== NdufAF1 (Complex I intermediate-associated protein 30, mitochondrial), Drosophila melanogaster ==

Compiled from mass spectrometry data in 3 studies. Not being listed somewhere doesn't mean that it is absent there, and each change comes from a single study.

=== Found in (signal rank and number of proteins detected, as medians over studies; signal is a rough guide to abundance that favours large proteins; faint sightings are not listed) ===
prepupa [#4600 of 6900 (1 study)]

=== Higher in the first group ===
fat body of third instar Drosophila melanogaster larvae; POLγ exonuclease-deficient mtDNA mutator vs tamas wild-type control: 2.4x (n=4)

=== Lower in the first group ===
indirect flight muscles of adult Drosophila melanogaster; salm knockdown vs wild type: 2x (n=2)

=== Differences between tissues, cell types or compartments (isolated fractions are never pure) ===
Drosophila melanogaster; jump muscle vs flight muscle: 3.9x lower (n=2)